== Arabidopsis thaliana At5g16120 (Serine aminopeptidase S33 domain-containing protein) ==

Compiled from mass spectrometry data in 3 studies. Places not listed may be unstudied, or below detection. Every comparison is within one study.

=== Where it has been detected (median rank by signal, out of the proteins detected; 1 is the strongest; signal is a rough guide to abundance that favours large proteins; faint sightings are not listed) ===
* whole plant: rank 5800 of 10000 (1 study)

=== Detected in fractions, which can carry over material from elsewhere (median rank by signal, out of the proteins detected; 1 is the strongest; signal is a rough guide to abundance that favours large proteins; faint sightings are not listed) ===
* cultured cells, clathrin-coated vesicles: rank 440 of 3400 (1 study)

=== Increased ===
* nitrogen starvation vs control with nitrogen [Arabidopsis thaliana Col-0 plants]: 2.2x (n=4)
* nitrogen starvation vs control with nitrogen, in atg5 knockout [Arabidopsis thaliana plants]: 2.4x (n=4)
* nitrogen starvation vs control with nitrogen, in atg7 knockout [Arabidopsis thaliana plants]: 1.7x (n=4)

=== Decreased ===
* carbon starvation vs control with carbon, in atg5 knockout [Arabidopsis thaliana plants]: 2.6x (n=4)